## TG 16:0_33:2

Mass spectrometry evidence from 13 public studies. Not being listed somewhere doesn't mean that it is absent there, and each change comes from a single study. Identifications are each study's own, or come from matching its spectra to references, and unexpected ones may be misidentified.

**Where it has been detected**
- blood plasma (Homo sapiens)	4 studies
- blood serum (Bos taurus)	1 study
- blood serum (Homo sapiens)	1 study
- umbilical cord blood plasma (Homo sapiens)	1 study
- MCF-7 cells (Homo sapiens)	1 study
- T-47D cells (Homo sapiens)	1 study
- feces (Homo sapiens)	1 study
- A549 cells (Homo sapiens)	1 study
- bone marrow-derived macrophages (Mus musculus)	1 study
- blood plasma (Mus musculus)	1 study
- liver (Mus musculus)	1 study

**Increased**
- plasma of mice bearing A375 human melanoma xenografts; long-chain triglyceride ketogenic diet vs control diet: 1.8-fold (n=11)
- plasma of mice bearing A375 human melanoma xenografts; LCT-MCT ketogenic diet vs control diet: 1.6-fold (n=10)
- plasma of mice bearing WM3000 human melanoma xenografts; long-chain triglyceride ketogenic diet vs control diet: 2.3-fold (n=12)
- plasma of mice bearing WM3000 human melanoma xenografts; LCT-MCT ketogenic diet vs control diet: 2.2-fold (n=12)
- plasma of mice bearing WM47 human melanoma xenografts; long-chain triglyceride ketogenic diet vs control diet: 1.8-fold (n=7)
- bone marrow-derived macrophages from male C57BL/6J mice; acetylated LDL preload vs untreated: 48-fold (n=4)
- bone marrow-derived macrophages from male C57BL/6J mice; TLR2 ligand (48 h) vs untreated: 3.6-fold (n=4)
- bone marrow-derived macrophages from male C57BL/6J mice; TLR3 ligand (48 h) vs untreated: 23-fold (n=4)
- bone marrow-derived macrophages from male C57BL/6J mice; TLR4 ligand (48 h) vs untreated: 42-fold (n=4); this study has 7 more such comparisons
- bone marrow-derived macrophages differentiated in culture from C57BL/6J mice; TLR2 ligand (24 h) vs untreated: 1.6-fold (n=4)
- bone marrow-derived macrophages differentiated in culture from C57BL/6J mice; TLR3 ligand (24 h) vs untreated: 2-fold (n=4)
- bone marrow-derived macrophages differentiated in culture from C57BL/6J mice; TLR7 ligand (24 h) vs untreated: 1.8-fold (n=4)
- bone marrow-derived macrophages differentiated in culture from C57BL/6J mice; TLR9 ligand (24 h) vs untreated: 1.7-fold (n=4); this study has 5 more such comparisons
- bone marrow-derived macrophages from C57BL/6J mice; TLR2 ligand (48 h) vs untreated, wild type: quantified only in WT TLR2 (n=4)
- bone marrow-derived macrophages from C57BL/6J mice; TLR2 ligand (48 h) vs untreated, TRIF knockout: quantified only in TRIFKO TLR2 (n=4)
- bone marrow-derived macrophages from C57BL/6J mice; TLR2 ligand (48 h) vs untreated: 12-fold (n=4)
- bone marrow-derived macrophages from C57BL/6J mice; TLR3 ligand (48 h) vs untreated: 36-fold (n=4)
- bone marrow-derived macrophages from C57BL/6J mice; TLR4 ligand (48 h) vs untreated: 30-fold (n=4)
- bone marrow-derived macrophages from C57BL/6J mice; TLR7 ligand (48 h) vs untreated: 64-fold (n=4); this study has 2 more such comparisons
- bone marrow-derived macrophages from C57BL/6J mice, wild-type; interferon-beta vs untreated: 2-fold (n=4)
- bone marrow-derived macrophages from C57BL/6J mice, wild-type; interferon-gamma vs untreated: 5.7-fold (n=4)
- bone marrow-derived macrophages from C57BL/6J mice, wild-type; TLR3 ligand vs untreated: 10-fold (n=4)
- bone marrow-derived macrophages from C57BL/6J mice, wild-type; TLR4 ligand vs untreated: 16-fold (n=4); this study has 4 more such comparisons
- human MCF-7 breast cancer cells; giredestrant (1 nM, 7 days) vs DMSO: 1.8-fold (n=4)
- human MCF-7 breast cancer cells; giredestrant plus palbociclib (7 days) vs DMSO: 2.7-fold (n=4)

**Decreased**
- human T-47D breast cancer cells; giredestrant plus palbociclib (7 days) vs DMSO: 1.9-fold (n=4)